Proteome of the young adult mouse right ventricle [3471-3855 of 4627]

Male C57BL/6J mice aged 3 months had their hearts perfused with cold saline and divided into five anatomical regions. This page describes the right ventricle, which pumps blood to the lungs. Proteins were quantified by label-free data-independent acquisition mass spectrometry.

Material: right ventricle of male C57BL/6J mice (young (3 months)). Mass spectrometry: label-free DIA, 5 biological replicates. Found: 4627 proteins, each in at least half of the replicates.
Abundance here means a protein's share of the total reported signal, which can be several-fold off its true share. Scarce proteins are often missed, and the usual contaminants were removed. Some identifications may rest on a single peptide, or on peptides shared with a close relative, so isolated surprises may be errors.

3471. Wdr18 – WD repeat-containing protein 18: 4.4 ppm
3472. Btd – Biotinidase: 4.4 ppm
3473. Tm9sf1 – Transmembrane 9 superfamily member 1: 4.4 ppm
3474. Nme6 – Nucleoside diphosphate kinase 6: 4.4 ppm
3475. Ppfia3 – Liprin-alpha-3: 4.4 ppm
3476. Ptpn2 – Tyrosine-protein phosphatase non-receptor type 2: 4.4 ppm
3477. Gopc – Golgi-associated PDZ and coiled-coil motif-containing protein: 4.4 ppm
3478. Pex5 – Peroxisomal targeting signal 1 receptor: 4.4 ppm
3479. Emc10 – ER membrane protein complex subunit 10: 4.4 ppm
3480. Ubr1 – E3 ubiquitin-protein ligase UBR1: 4.4 ppm
3481. Arvcf – Splicing regulator ARVCF: 4.4 ppm
3482. Rrm1 – Ribonucleoside-diphosphate reductase large subunit: 4.4 ppm
3483. Pip4p2 – Type 2 phosphatidylinositol 4,5-bisphosphate 4-phosphatase: 4.4 ppm
3484. Apod – Apolipoprotein D: 4.4 ppm
3485. Lemd3 – Inner nuclear membrane protein Man1: 4.4 ppm
3486. Styxl2 – Serine/threonine/tyrosine-interacting-like protein 2: 4.4 ppm
3487. CEFIP – Cardiac-enriched FHL2-interacting protein: 4.4 ppm
3488. Ppp2r5e – Serine/threonine-protein phosphatase 2A 56 kDa regulatory subunit epsilon isoform: 4.4 ppm
3489. Diaph2 – Protein diaphanous homolog 2: 4.4 ppm
3490. Synm – Synemin: 4.3 ppm
3491. Tmem167a – Protein kish-A: 4.3 ppm
3492. Trip12 – E3 ubiquitin-protein ligase TRIP12: 4.3 ppm
3493. Pik3r1 – Phosphatidylinositol 3-kinase regulatory subunit alpha: 4.3 ppm
3494. Alg3 – Dol-P-Man:Man(5)GlcNAc(2)-PP-Dol alpha-1,3-mannosyltransferase: 4.3 ppm
3495. Babam1 – BRISC and BRCA1-A complex member 1: 4.3 ppm
3496. Lsm14b – Protein LSM14 homolog B: 4.3 ppm
3497. Alcam – CD166 antigen: 4.3 ppm
3498. Las1l – Ribosomal biogenesis protein LAS1L: 4.3 ppm
3499. Pgap1 – GPI inositol-deacylase: 4.3 ppm
3500. Cog2 – Conserved oligomeric Golgi complex subunit 2: 4.3 ppm
3501. Rel – Proto-oncogene c-Rel: 4.3 ppm
3502. Syn1 – Synapsin-1: 4.3 ppm
3503. Prune1 – Exopolyphosphatase PRUNE1: 4.3 ppm
3504. Cybc1 – Cytochrome b-245 chaperone 1: 4.3 ppm
3505. Golph3 – Golgi phosphoprotein 3: 4.3 ppm
3506. Tmtc3 – Protein O-mannosyl-transferase TMTC3: 4.3 ppm
3507. Afg2a – ATPase family gene 2 protein homolog A: 4.3 ppm
3508. Gmpr2 – GMP reductase 2: 4.3 ppm
3509. Stim1 – Stromal interaction molecule 1: 4.3 ppm
3510. Nemf – Ribosome quality control complex subunit NEMF: 4.3 ppm
3511. Umps – Uridine 5'-monophosphate synthase: 4.3 ppm
3512. Bag1 – BAG family molecular chaperone regulator 1: 4.3 ppm
3513. Gde1 – Glycerophosphodiester phosphodiesterase 1: 4.3 ppm
3514. Stmn1 – Stathmin: 4.3 ppm
3515. Syngr3 – Synaptogyrin-3: 4.2 ppm
3516. Ipo11 – Importin-11: 4.2 ppm
3517. Snrnp27 – U4/U6.U5 small nuclear ribonucleoprotein 27 kDa protein: 4.2 ppm
3518. Sesn1 – Sestrin-1: 4.2 ppm
3519. Dnajb12 – DnaJ homolog subfamily B member 12: 4.2 ppm
3520. Slc25a19 – Mitochondrial thiamine pyrophosphate carrier: 4.2 ppm
3521. Rbm10 – RNA-binding protein 10: 4.2 ppm
3522. Snap25 – Synaptosomal-associated protein 25: 4.2 ppm
3523. Ptbp2 – Polypyrimidine tract-binding protein 2: 4.2 ppm
3524. Spcs3 – Signal peptidase complex subunit 3: 4.2 ppm
3525. Jph1 – Junctophilin-1: 4.2 ppm
3526. Smchd1 – Structural maintenance of chromosomes flexible hinge domain-containing protein 1: 4.2 ppm
3527. Nhlrc1 – E3 ubiquitin-protein ligase NHLRC1: 4.2 ppm
3528. Apoc3 – Apolipoprotein C-III: 4.2 ppm
3529. Wdr91 – WD repeat-containing protein 91: 4.2 ppm
3530. Dock6 – Dedicator of cytokinesis protein 6: 4.2 ppm
3531. Ylpm1 – YLP motif-containing protein 1: 4.2 ppm
3532. Angel2 – Protein angel homolog 2: 4.2 ppm
3533. Msln – Mesothelin: 4.2 ppm
3534. Supt6h – Transcription elongation factor SPT6: 4.2 ppm
3535. Heatr3 – HEAT repeat-containing protein 3: 4.2 ppm
3536. Nup43 – Nucleoporin Nup43: 4.2 ppm
3537. Fip1l1 – Pre-mRNA 3'-end-processing factor FIP1: 4.2 ppm
3538. Fgf2 – Fibroblast growth factor 2: 4.2 ppm
3539. Hgsnat – Heparan-alpha-glucosaminide N-acetyltransferase: 4.2 ppm
3540. Dock9 – Dedicator of cytokinesis protein 9: 4.2 ppm
3541. Hectd3 – E3 ubiquitin-protein ligase HECTD3: 4.1 ppm
3542. Safb2 – Scaffold attachment factor B2: 4.1 ppm
3543. Gtf2a2 – Transcription initiation factor IIA subunit 2: 4.1 ppm
3544. Farp1 – FERM, ARHGEF and pleckstrin domain-containing protein 1: 4.1 ppm
3545. Myo9b – Unconventional myosin-IXb: 4.1 ppm
3546. Lipa – Lysosomal acid lipase/cholesteryl ester hydrolase: 4.1 ppm
3547. Ubap2 – Ubiquitin-associated protein 2: 4.1 ppm
3548. Vps52 – Vacuolar protein sorting-associated protein 52 homolog: 4.1 ppm
3549. Extl2 – Exostosin-like 2: 4.1 ppm
3550. Esrrb – Steroid hormone receptor ERR2: 4.1 ppm
3551. Nup160 – Nuclear pore complex protein Nup160: 4.1 ppm
3552. Lrrc1 – Leucine-rich repeat-containing protein 1: 4.1 ppm
3553. Alg2 – Alpha-1,3/1,6-mannosyltransferase ALG2: 4.1 ppm
3554. Mical3 – [F-actin]-monooxygenase MICAL3: 4.1 ppm
3555. Eefsec – Selenocysteine-specific elongation factor: 4.1 ppm
3556. Akap9 – A-kinase anchor protein 9: 4.1 ppm
3557. Trmt2a – tRNA (uracil-5-)-methyltransferase homolog A: 4.1 ppm
3558. Vcpip1 – Deubiquitinating protein VCPIP1: 4.1 ppm
3559. Dcxr – L-xylulose reductase: 4.1 ppm
3560. Lrrc8c – Volume-regulated anion channel subunit LRRC8C: 4.1 ppm
3561. Syp – Synaptophysin: 4.1 ppm
3562. Snx4 – Sorting nexin-4: 4.1 ppm
3563. Pygl – Glycogen phosphorylase, liver form: 4.1 ppm
3564. Hgs – Hepatocyte growth factor-regulated tyrosine kinase substrate: 4.1 ppm
3565. Alx4 – Homeobox protein aristaless-like 4: 4.1 ppm
3566. Ranbp10 – Ran-binding protein 10: 4.1 ppm
3567. Myct1 – Myc target protein 1: 4.1 ppm
3568. Ppm1g – Protein phosphatase 1G: 4.1 ppm
3569. Itpr1 – Inositol 1,4,5-trisphosphate-gated calcium channel ITPR1: 4.1 ppm
3570. Dpysl4 – Dihydropyrimidinase-related protein 4: 4.1 ppm
3571. Triqk – Triple QxxK/R motif-containing protein: 4.1 ppm
3572. Susd2 – Sushi domain-containing protein 2: 4.1 ppm
3573. Edf1 – Endothelial differentiation-related factor 1: 4.1 ppm
3574. Map7 – Ensconsin: 4.1 ppm
3575. Mrm2 – rRNA methyltransferase 2, mitochondrial: 4.1 ppm
3576. Kmt2b – Histone-lysine N-methyltransferase 2B: 4.1 ppm
3577. Trappc10 – Trafficking protein particle complex subunit 10: 4.1 ppm
3578. Cstb – Cystatin-B: 4 ppm
3579. Pon3 – Serum paraoxonase/lactonase 3: 4 ppm
3580. Ankle2 – Ankyrin repeat and LEM domain-containing protein 2: 4 ppm
3581. Pcmtd2 – Protein-L-isoaspartate O-methyltransferase domain-containing protein 2: 4 ppm
3582. Gpkow – G-patch domain and KOW motifs-containing protein: 4 ppm
3583. Mief1 – Mitochondrial dynamics protein MID51: 4 ppm
3584. Otud4 – OTU domain-containing protein 4: 4 ppm
3585. Mcm2 – DNA replication licensing factor MCM2: 4 ppm
3586. Mon1a – Vacuolar fusion protein MON1 homolog A: 4 ppm
3587. Slc29a2 – Equilibrative nucleoside transporter 2: 4 ppm
3588. Wbp11 – WW domain-binding protein 11: 4 ppm
3589. Mapk8ip3 – C-Jun-amino-terminal kinase-interacting protein 3: 4 ppm
3590. Gipc1 – PDZ domain-containing protein GIPC1: 4 ppm
3591. Hnrnpa0 – Heterogeneous nuclear ribonucleoprotein A0: 4 ppm
3592. Nefl – Neurofilament light polypeptide: 4 ppm
3593. Tmem168 – Transmembrane protein 168: 4 ppm
3594. Exosc6 – Exosome complex component MTR3: 4 ppm
3595. Ewsr1 – RNA-binding protein EWS: 4 ppm
3596. Atg7 – Ubiquitin-like modifier-activating enzyme ATG7: 4 ppm
3597. Chchd4 – Mitochondrial intermembrane space import and assembly protein 40: 4 ppm
3598. Bloc1s4 – Biogenesis of lysosome-related organelles complex 1 subunit 4: 4 ppm
3599. Zbtb20 – Zinc finger and BTB domain-containing protein 20: 4 ppm
3600. Pwp1 – Periodic tryptophan protein 1 homolog: 3.9 ppm
3601. Cnot10 – CCR4-NOT transcription complex subunit 10: 3.9 ppm
3602. Hdac1 – Histone deacetylase 1: 3.9 ppm
3603. Mad2l1 – Mitotic spindle assembly checkpoint protein MAD2A: 3.9 ppm
3604. Atl3 – Atlastin-3: 3.9 ppm
3605. Top3b – DNA topoisomerase 3-beta-1: 3.9 ppm
3606. Trip6 – Thyroid receptor-interacting protein 6: 3.9 ppm
3607. Metap1d – Methionine aminopeptidase 1D, mitochondrial: 3.9 ppm
3608. Ptpn12 – Tyrosine-protein phosphatase non-receptor type 12: 3.9 ppm
3609. H2-Q10 – H-2 class I histocompatibility antigen, Q10 alpha chain: 3.9 ppm
3610. Sfxn3 – Sideroflexin-3: 3.9 ppm
3611. Relch – RAB11-binding protein RELCH: 3.9 ppm
3612. Plscr1 – Phospholipid scramblase 1: 3.9 ppm
3613. Ndrg4 – Protein NDRG4: 3.9 ppm
3614. Slain2 – SLAIN motif-containing protein 2: 3.9 ppm
3615. Prkab1 – 5'-AMP-activated protein kinase subunit beta-1: 3.9 ppm
3616. Dtnbp1 – Dysbindin: 3.9 ppm
3617. Atp6ap1 – V-type proton ATPase subunit S1: 3.9 ppm
3618. Dnajc9 – DnaJ homolog subfamily C member 9: 3.9 ppm
3619. Stt3b – Dolichyl-diphosphooligosaccharide--protein glycosyltransferase subunit STT3B: 3.9 ppm
3620. Tbcc – Tubulin-specific chaperone C: 3.9 ppm
3621. Adss2 – Adenylosuccinate synthetase isozyme 2: 3.9 ppm
3622. Prpf38b – Pre-mRNA-splicing factor 38B: 3.9 ppm
3623. Tap2 – Antigen peptide transporter 2: 3.9 ppm
3624. Fkbp15 – FK506-binding protein 15: 3.9 ppm
3625. Tspan8 – Tetraspanin-8: 3.9 ppm
3626. Tcea3 – Transcription elongation factor A protein 3: 3.9 ppm
3627. Galns – N-acetylgalactosamine-6-sulfatase: 3.9 ppm
3628. Nup214 – Nuclear pore complex protein Nup214: 3.9 ppm
3629. Ubxn6 – UBX domain-containing protein 6: 3.8 ppm
3630. Dbh – Dopamine beta-hydroxylase: 3.8 ppm
3631. Il16 – Pro-interleukin-16: 3.8 ppm
3632. Phgdh – D-3-phosphoglycerate dehydrogenase: 3.8 ppm
3633. Gigyf2 – GRB10-interacting GYF protein 2: 3.8 ppm
3634. Cd59a – CD59A glycoprotein: 3.8 ppm
3635. Gramd4 – GRAM domain-containing protein 4: 3.8 ppm
3636. Rp2 – Protein XRP2: 3.8 ppm
3637. Anapc1 – Anaphase-promoting complex subunit 1: 3.8 ppm
3638. Deptor – DEP domain-containing mTOR-interacting protein: 3.8 ppm
3639. Sestd1 – SEC14 domain and spectrin repeat-containing protein 1: 3.8 ppm
3640. Scamp1 – Secretory carrier-associated membrane protein 1: 3.8 ppm
3641. Srrm2 – Serine/arginine repetitive matrix protein 2: 3.8 ppm
3642. Gatad2b – Transcriptional repressor p66-beta: 3.8 ppm
3643. Tarbp2 – RISC-loading complex subunit TARBP2: 3.8 ppm
3644. Nemp1 – Nuclear envelope integral membrane protein 1: 3.8 ppm
3645. Elmo1 – Engulfment and cell motility protein 1: 3.8 ppm
3646. Bst2 – Bone marrow stromal antigen 2: 3.8 ppm
3647. Washc4 – WASH complex subunit 4: 3.8 ppm
3648. Fcgr2 – Low affinity immunoglobulin gamma Fc region receptor II: 3.8 ppm
3649. Acap2 – Arf-GAP with coiled-coil, ANK repeat and PH domain-containing protein 2: 3.8 ppm
3650. Crnkl1 – Crooked neck-like protein 1: 3.8 ppm
3651. Uevld – Ubiquitin-conjugating enzyme E2 variant 3: 3.8 ppm
3652. Derl2 – Derlin-2: 3.8 ppm
3653. Nop53 – Ribosome biogenesis protein NOP53: 3.8 ppm
3654. Qsox2 – Sulfhydryl oxidase 2: 3.8 ppm
3655. Rbm22 – Pre-mRNA-splicing factor RBM22: 3.8 ppm
3656. Egfr – Epidermal growth factor receptor: 3.8 ppm
3657. Mrpl55 – Large ribosomal subunit protein mL55: 3.8 ppm
3658. Vps37b – Vacuolar protein sorting-associated protein 37B: 3.8 ppm
3659. Ihh – Indian hedgehog protein: 3.8 ppm
3660. Fbxo21 – F-box only protein 21: 3.8 ppm
3661. Srsf5 – Serine/arginine-rich splicing factor 5: 3.7 ppm
3662. Ube4b – Ubiquitin conjugation factor E4 B: 3.7 ppm
3663. Agfg2 – Arf-GAP domain and FG repeat-containing protein 2: 3.7 ppm
3664. Vps51 – Vacuolar protein sorting-associated protein 51 homolog: 3.7 ppm
3665. Ythdf3 – YTH domain-containing family protein 3: 3.7 ppm
3666. Cuedc1 – CUE domain-containing protein 1: 3.7 ppm
3667. Zw10 – Centromere/kinetochore protein zw10 homolog: 3.7 ppm
3668. Setd6 – N-lysine methyltransferase SETD6: 3.7 ppm
3669. Kptn – KICSTOR complex protein kaptin: 3.7 ppm
3670. Nedd1 – Protein NEDD1: 3.7 ppm
3671. Dis3 – Exosome complex exonuclease RRP44: 3.7 ppm
3672. Cbx3 – Chromobox protein homolog 3: 3.7 ppm
3673. Grb10 – Growth factor receptor-bound protein 10: 3.7 ppm
3674. Tax1bp1 – Tax1-binding protein 1 homolog: 3.7 ppm
3675. Nelfb – Negative elongation factor B: 3.7 ppm
3676. Ubr2 – E3 ubiquitin-protein ligase UBR2: 3.7 ppm
3677. Atf1/Creb1 – Cyclic AMP-dependent transcription factor ATF-1: 3.7 ppm
3678. Urgcp – Up-regulator of cell proliferation: 3.7 ppm
3679. Osbpl11 – Oxysterol-binding protein-related protein 11: 3.7 ppm
3680. Acsl4 – Long-chain-fatty-acid--CoA ligase 4: 3.7 ppm
3681. Clip2 – CAP-Gly domain-containing linker protein 2: 3.6 ppm
3682. Pcsk1n – ProSAAS: 3.6 ppm
3683. Cbl – E3 ubiquitin-protein ligase CBL: 3.6 ppm
3684. Hspa13 – Heat shock 70 kDa protein 13: 3.6 ppm
3685. Mad1l1 – Mitotic spindle assembly checkpoint protein MAD1: 3.6 ppm
3686. Srpk2 – SRSF protein kinase 2: 3.6 ppm
3687. Tdrkh – Tudor and KH domain-containing protein: 3.6 ppm
3688. Thbd – Thrombomodulin: 3.6 ppm
3689. Ulk3 – Serine/threonine-protein kinase ULK3: 3.6 ppm
3690. Ppp4r3a – Serine/threonine-protein phosphatase 4 regulatory subunit 3A: 3.6 ppm
3691. Bsdc1 – BSD domain-containing protein 1: 3.6 ppm
3692. Iah1 – Isoamyl acetate-hydrolyzing esterase 1 homolog: 3.6 ppm
3693. Fcgrt – IgG receptor FcRn large subunit p51: 3.6 ppm
3694. Dido1 – Death-inducer obliterator 1: 3.6 ppm
3695. Septin5 – Septin-5: 3.6 ppm
3696. Dennd10 – DENN domain-containing protein 10: 3.6 ppm
3697. Pml – Protein PML: 3.6 ppm
3698. Sltm – SAFB-like transcription modulator: 3.6 ppm
3699. Reps1 – RalBP1-associated Eps domain-containing protein 1: 3.6 ppm
3700. Ggps1 – Geranylgeranyl pyrophosphate synthase: 3.6 ppm
3701. Atg9a – Autophagy-related protein 9A: 3.6 ppm
3702. Pum1 – Pumilio homolog 1: 3.6 ppm
3703. Icam1 – Intercellular adhesion molecule 1: 3.6 ppm
3704. Vps53 – Vacuolar protein sorting-associated protein 53 homolog: 3.6 ppm
3705. Pde2a – cGMP-dependent 3',5'-cyclic phosphodiesterase: 3.6 ppm
3706. Kifbp – KIF-binding protein: 3.6 ppm
3707. Micu1 – Calcium uptake protein 1, mitochondrial: 3.6 ppm
3708. Pir – Pirin: 3.6 ppm
3709. Syne3 – Nesprin-3: 3.6 ppm
3710. Larp4 – La-related protein 4: 3.5 ppm
3711. Aasdhppt – L-aminoadipate-semialdehyde dehydrogenase-phosphopantetheinyl transferase: 3.5 ppm
3712. Mocs3 – Adenylyltransferase and sulfurtransferase MOCS3: 3.5 ppm
3713. Pten – Phosphatidylinositol 3,4,5-trisphosphate 3-phosphatase and dual-specificity protein phosphatase PTEN: 3.5 ppm
3714. Eepd1 – Endonuclease/exonuclease/phosphatase family domain-containing protein 1: 3.5 ppm
3715. Nudt16l1 – Tudor-interacting repair regulator protein: 3.5 ppm
3716. Tdrd3 – Tudor domain-containing protein 3: 3.5 ppm
3717. Borcs5 – BLOC-1-related complex subunit 5: 3.5 ppm
3718. Exosc9 – Exosome complex component RRP45: 3.5 ppm
3719. Clec10a – C-type lectin domain family 10 member A: 3.5 ppm
3720. Tsc2 – Tuberin: 3.5 ppm
3721. Mon2 – Protein MON2 homolog: 3.5 ppm
3722. Epha4 – Ephrin type-A receptor 4: 3.5 ppm
3723. Gnb4 – Guanine nucleotide-binding protein subunit beta-4: 3.5 ppm
3724. Dym – Dymeclin: 3.5 ppm
3725. Yy1 – Transcriptional repressor protein YY1: 3.5 ppm
3726. Pex7 – Peroxisomal targeting signal 2 receptor: 3.5 ppm
3727. Pelp1 – Proline-, glutamic acid- and leucine-rich protein 1: 3.5 ppm
3728. Taok3 – Serine/threonine-protein kinase TAO3: 3.5 ppm
3729. Cnot9 – CCR4-NOT transcription complex subunit 9: 3.5 ppm
3730. Polr2j – DNA-directed RNA polymerase II subunit RPB11: 3.5 ppm
3731. Slc27a4 – Long-chain fatty acid transport protein 4: 3.5 ppm
3732. Yif1a – Protein YIF1A: 3.5 ppm
3733. Ralgapa1 – Ral GTPase-activating protein subunit alpha-1: 3.5 ppm
3734. Ube4a – Ubiquitin conjugation factor E4 A: 3.5 ppm
3735. Llgl2 – LLGL scribble cell polarity complex component 2: 3.5 ppm
3736. Cc2d1b – Coiled-coil and C2 domain-containing protein 1B: 3.5 ppm
3737. Sbf1 – Myotubularin-related protein 5: 3.5 ppm
3738. Dvl3 – Segment polarity protein dishevelled homolog DVL-3: 3.4 ppm
3739. Ikbkg – NF-kappa-B essential modulator: 3.4 ppm
3740. Ppp1r18 – Phostensin: 3.4 ppm
3741. Ccdc9b – Coiled-coil domain-containing protein 9B: 3.4 ppm
3742. C8a – Complement component C8 alpha chain: 3.4 ppm
3743. Tgfbr3 – Transforming growth factor beta receptor type 3: 3.4 ppm
3744. Ppm1f – Protein phosphatase 1F: 3.4 ppm
3745. Tbc1d13 – TBC1 domain family member 13: 3.4 ppm
3746. Tmem19 – Transmembrane protein 19: 3.4 ppm
3747. Cul4b – Cullin-4B: 3.4 ppm
3748. Shank3 – SH3 and multiple ankyrin repeat domains protein 3: 3.4 ppm
3749. Tbcd – Tubulin-specific chaperone D: 3.4 ppm
3750. Cpn1 – Carboxypeptidase N catalytic chain: 3.4 ppm
3751. Cfdp1 – Craniofacial development protein 1: 3.4 ppm
3752. Mocs1 – Molybdenum cofactor biosynthesis protein 1: 3.4 ppm
3753. Phospho2 – Pyridoxal phosphate phosphatase PHOSPHO2: 3.4 ppm
3754. Ncbp3 – Nuclear cap-binding protein subunit 3: 3.4 ppm
3755. Tspan6 – Tetraspanin-6: 3.4 ppm
3756. Mef2d – Myocyte-specific enhancer factor 2D: 3.4 ppm
3757. Ptprc – Receptor-type tyrosine-protein phosphatase C: 3.4 ppm
3758. Sh2b1 – SH2B adapter protein 1: 3.4 ppm
3759. Pet117 – Protein PET117 homolog, mitochondrial: 3.4 ppm
3760. Larp7 – La-related protein 7: 3.4 ppm
3761. Emc9 – ER membrane protein complex subunit 9: 3.4 ppm
3762. Pltp – Phospholipid transfer protein: 3.4 ppm
3763. Thumpd3 – tRNA (guanine(6)-N(2))-methyltransferase THUMP3: 3.4 ppm
3764. Sema7a – Semaphorin-7A: 3.4 ppm
3765. Akr1b7 – Aldo-keto reductase family 1 member B7: 3.4 ppm
3766. Washc1 – WASH complex subunit 1: 3.4 ppm
3767. Eya3 – Protein phosphatase EYA3: 3.4 ppm
3768. Acbd6 – Acyl-CoA-binding domain-containing protein 6: 3.3 ppm
3769. Polr2a – DNA-directed RNA polymerase II subunit RPB1: 3.3 ppm
3770. Kti12 – Protein KTI12 homolog: 3.3 ppm
3771. Qrich1 – Transcriptional regulator QRICH1: 3.3 ppm
3772. Wdr44 – WD repeat-containing protein 44: 3.3 ppm
3773. Ptpn9 – Tyrosine-protein phosphatase non-receptor type 9: 3.3 ppm
3774. Jak1 – Tyrosine-protein kinase JAK1: 3.3 ppm
3775. Wnk2 – Serine/threonine-protein kinase WNK2: 3.3 ppm
3776. Cpsf2 – Cleavage and polyadenylation specificity factor subunit 2: 3.3 ppm
3777. Bmal1 – Basic helix-loop-helix ARNT-like protein 1: 3.3 ppm
3778. Nup188 – Nucleoporin NUP188: 3.3 ppm
3779. Vps26c – Vacuolar protein sorting-associated protein 26C: 3.3 ppm
3780. Ctr9 – RNA polymerase-associated protein CTR9 homolog: 3.3 ppm
3781. P03976 – Ig kappa chain V-II region 17S29.1: 3.3 ppm
3782. Akap8 – A-kinase anchor protein 8: 3.3 ppm
3783. Upf2 – Regulator of nonsense transcripts 2: 3.3 ppm
3784. Tra2b – Transformer-2 protein homolog beta: 3.3 ppm
3785. Parp4 – Protein mono-ADP-ribosyltransferase PARP4: 3.3 ppm
3786. Stam2 – Signal transducing adapter molecule 2: 3.3 ppm
3787. Casp8 – Caspase-8: 3.3 ppm
3788. Eipr1 – EARP and GARP complex-interacting protein 1: 3.3 ppm
3789. Tmbim6 – Bax inhibitor 1: 3.3 ppm
3790. Itih3 – Inter-alpha-trypsin inhibitor heavy chain H3: 3.3 ppm
3791. Nrf1 – Nuclear respiratory factor 1: 3.3 ppm
3792. Cd34 – Hematopoietic progenitor cell antigen CD34: 3.3 ppm
3793. Pip4k2c – Phosphatidylinositol 5-phosphate 4-kinase type-2 gamma: 3.3 ppm
3794. Thoc6 – THO complex subunit 6 homolog: 3.3 ppm
3795. Mprip – Myosin phosphatase Rho-interacting protein: 3.3 ppm
3796. Sncg – Gamma-synuclein: 3.3 ppm
3797. Sphk2 – Sphingosine kinase 2: 3.3 ppm
3798. Dmac2 – Distal membrane-arm assembly complex protein 2: 3.3 ppm
3799. Lmtk2 – Serine/threonine-protein kinase LMTK2: 3.3 ppm
3800. Diablo – Diablo IAP-binding mitochondrial protein: 3.3 ppm
3801. Casp9 – Caspase-9: 3.2 ppm
3802. Dennd4b – DENN domain-containing protein 4B: 3.2 ppm
3803. Pank1 – Pantothenate kinase 1: 3.2 ppm
3804. Ankzf1 – tRNA endonuclease ANKZF1: 3.2 ppm
3805. Nelfcd – Negative elongation factor D: 3.2 ppm
3806. Kctd12 – BTB/POZ domain-containing protein KCTD12: 3.2 ppm
3807. Mxra7 – Matrix-remodeling-associated protein 7: 3.2 ppm
3808. Fnbp1l – Formin-binding protein 1-like: 3.2 ppm
3809. Elp1 – Elongator complex protein 1: 3.2 ppm
3810. Cdkn2aip – CDKN2A-interacting protein: 3.2 ppm
3811. Slc2a4 – Solute carrier family 2, facilitated glucose transporter member 4: 3.2 ppm
3812. Ociad2 – OCIA domain-containing protein 2: 3.2 ppm
3813. Lpcat1 – Lysophosphatidylcholine acyltransferase 1: 3.2 ppm
3814. Plekha1 – Pleckstrin homology domain-containing family A member 1: 3.2 ppm
3815. Cyp51a1 – Lanosterol 14-alpha demethylase: 3.2 ppm
3816. Atpsckmt – ATP synthase subunit C lysine N-methyltransferase: 3.2 ppm
3817. Stam – Signal transducing adapter molecule 1: 3.2 ppm
3818. Tmem192 – Transmembrane protein 192: 3.2 ppm
3819. Homer3 – Homer protein homolog 3: 3.2 ppm
3820. Me2 – NAD-dependent malic enzyme, mitochondrial: 3.2 ppm
3821. Dhrs13 – Dehydrogenase/reductase SDR family member 13: 3.2 ppm
3822. Swi5 – DNA repair protein SWI5 homolog: 3.2 ppm
3823. Dhx29 – ATP-dependent RNA helicase DHX29: 3.2 ppm
3824. Rbm17 – Splicing factor 45: 3.2 ppm
3825. Rmc1 – Regulator of MON1-CCZ1 complex: 3.2 ppm
3826. Bnip3 – BCL2/adenovirus E1B 19 kDa protein-interacting protein 3: 3.2 ppm
3827. Trim47 – E3 ubiquitin-protein ligase TRIM47: 3.2 ppm
3828. Sdsl – Serine dehydratase-like: 3.2 ppm
3829. Selenoh – Selenoprotein H: 3.2 ppm
3830. Mrps6 – Small ribosomal subunit protein bS6m: 3.2 ppm
3831. Csf1r – Macrophage colony-stimulating factor 1 receptor: 3.2 ppm
3832. Cc2d1a – Coiled-coil and C2 domain-containing protein 1A: 3.1 ppm
3833. Nufip2 – FMR1-interacting protein NUFIP2: 3.1 ppm
3834. Tnfaip8 – Tumor necrosis factor alpha-induced protein 8: 3.1 ppm
3835. Ccdc6 – Coiled-coil domain-containing protein 6: 3.1 ppm
3836. Lsm14a – Protein LSM14 homolog A: 3.1 ppm
3837. Apbb2 – Amyloid beta precursor protein binding family B member 2: 3.1 ppm
3838. Q8C5K5 – Uncharacterized protein CXorf38 homolog: 3.1 ppm
3839. Ppip5k1 – Inositol hexakisphosphate and diphosphoinositol-pentakisphosphate kinase 1: 3.1 ppm
3840. Pofut2 – GDP-fucose protein O-fucosyltransferase 2: 3.1 ppm
3841. Plxna1 – Plexin-A1: 3.1 ppm
3842. Fhip1a – FHF complex subunit HOOK-interacting protein 1A: 3.1 ppm
3843. Cobl – Protein cordon-bleu: 3.1 ppm
3844. Prmt3 – Protein arginine N-methyltransferase 3: 3.1 ppm
3845. Spart – Spartin: 3.1 ppm
3846. Fbxo4 – F-box only protein 4: 3.1 ppm
3847. Samd4a – Protein Smaug homolog 1: 3.1 ppm
3848. Smndc1 – Survival of motor neuron-related-splicing factor 30: 3.1 ppm
3849. Alg11 – GDP-Man:Man(3)GlcNAc(2)-PP-Dol alpha-1,2-mannosyltransferase: 3.1 ppm
3850. Trappc2l – Trafficking protein particle complex subunit 2-like protein: 3.1 ppm
3851. Eef2k – Eukaryotic elongation factor 2 kinase: 3.1 ppm
3852. Hif1an – Hypoxia-inducible factor 1-alpha inhibitor: 3.1 ppm
3853. Cnpy3 – Protein canopy homolog 3: 3.1 ppm
3854. Mtmr2 – Phosphatidylinositol-3,5-bisphosphate 3-phosphatase MTMR2: 3.1 ppm
3855. Tbl3 – Transducin beta-like protein 3: 3.1 ppm